PE O-38:3

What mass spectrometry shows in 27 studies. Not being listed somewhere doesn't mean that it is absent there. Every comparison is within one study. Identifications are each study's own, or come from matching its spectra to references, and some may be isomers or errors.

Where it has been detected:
* blood plasma (Homo sapiens)	4 studies
* liver (Mus musculus)	4 studies
* cerebral cortex (Mus musculus)	2 studies
* blood serum (Mus musculus)	2 studies
* duodenum (Canis lupus familiaris)	1 study
* ileum (Canis lupus familiaris)	1 study
* head (Drosophila melanogaster)	1 study
* urine (Homo sapiens)	1 study
* K562 cells (Homo sapiens)	1 study
* iPSC-derived cardiomyocytes (Homo sapiens)	1 study
* liver (Homo sapiens)	1 study
* brain organoids (Homo sapiens)	1 study
* MIA PaCa-2 cells (Homo sapiens)	1 study
* frontal cortex (Homo sapiens)	1 study
* juvenile whole animal (Metacarcinus magister)	1 study
* whole animal (Metacarcinus magister)	1 study
* adrenal gland (Mus musculus)	1 study
* brown adipose tissue (Mus musculus)	1 study
* cecal contents (Mus musculus)	1 study
* proximal small intestine (Mus musculus)	1 study
* distal small intestine (Mus musculus)	1 study
* gastric antrum (Mus musculus)	1 study
* gastric corpus (Mus musculus)	1 study
* epididymal adipose tissue (Mus musculus)	1 study
* skeletal muscle (Mus musculus)	1 study
* brain (Mus musculus)	1 study
* spinal cord (Mus musculus)	1 study
* blood plasma (Rattus norvegicus)	1 study

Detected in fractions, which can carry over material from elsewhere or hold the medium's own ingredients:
* frontal cortex, extracellular vesicles (Homo sapiens)	1 study
* gastric antrum, isolated glands (Mus musculus)	1 study
* gastric corpus, isolated glands (Mus musculus)	1 study
* skeletal muscle, mitochondria (Mus musculus)	1 study

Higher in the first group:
* adrenal gland of 8-10 week old male C57BL/6J mice | Fads2 knockout vs wild type | 13× (n=3)
* serum of adult male C57BL/6 mice | high-fat diet vs chow diet, both with plain water | 1.6× (n=11)
* cerebral cortex of male C57BL/6J mice | aged (112 weeks) vs young (8 weeks) | 1.9× (n=5)

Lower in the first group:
* brain of Plp1-iCKO-Myrf mice | Cre-positive (Myrf loss) vs Cre-negative, 6 weeks after tamoxifen | 2.4× (n=3)
* brain of Plp1-iCKO-Myrf mice | Cre-positive (Myrf loss) vs Cre-negative, 12 weeks after tamoxifen | 5.1× (n=5)
* brain of Plp1-iCKO-Myrf mice | Cre-positive (Myrf loss) vs Cre-negative, 18 weeks after tamoxifen | 4.1× (n=6)
* brain of Plp1-iCKO-Myrf mice | Cre-positive (Myrf loss) vs Cre-negative, 24 weeks after tamoxifen | 3× (n=4)
* spinal cord of Plp1-iCKO-Myrf mice | Cre-positive (Myrf loss) vs Cre-negative, 12 weeks after tamoxifen | 5.6× (n=5)
* spinal cord of Plp1-iCKO-Myrf mice | Cre-positive (Myrf loss) vs Cre-negative, 18 weeks after tamoxifen | 8.8× (n=8)
* spinal cord of Plp1-iCKO-Myrf mice | Cre-positive (Myrf loss) vs Cre-negative, 24 weeks after tamoxifen | 6.9× (n=3)
* human urine | focal segmental glomerulosclerosis vs healthy | 2.4× (n=9)
* human urine | minimal change disease vs healthy | 2.3× (n=10)